**Dmel\CG14434 – CG14434-PA in Drosophila melanogaster**

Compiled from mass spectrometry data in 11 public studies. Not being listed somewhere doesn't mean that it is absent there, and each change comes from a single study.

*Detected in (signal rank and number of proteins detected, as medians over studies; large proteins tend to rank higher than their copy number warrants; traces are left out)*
embryo [rank 640 of 1600 (1 study)]
S2 cells (Drosophila melanogaster with Cricket paralysis virus) [rank 830 of 1400 (1 study)]
S2 cells [rank 860 of 1400 (1 study)]
S2R+ cells [rank 1600 of 4200 (1 study)]
larva [rank 2100 of 5100 (2 studies, 1800 to 2400)]
prepupa [rank 2700 of 6900 (1 study)]
testis [rank 2900 of 5700 (1 study)]
head [rank 3000 of 5800 (2 studies, 2800 to 3300)]

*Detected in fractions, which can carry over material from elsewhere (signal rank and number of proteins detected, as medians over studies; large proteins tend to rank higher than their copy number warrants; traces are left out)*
L2-4 cells, cytoplasm [rank 720 of 3300 (1 study)]

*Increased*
P. entomophila infection (16 h) vs uninfected [dissected guts of adult female Drosophila melanogaster]: 1.7× (n=5)

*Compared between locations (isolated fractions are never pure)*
jump muscle vs flight muscle [Drosophila melanogaster]: 1.4× higher (n=2)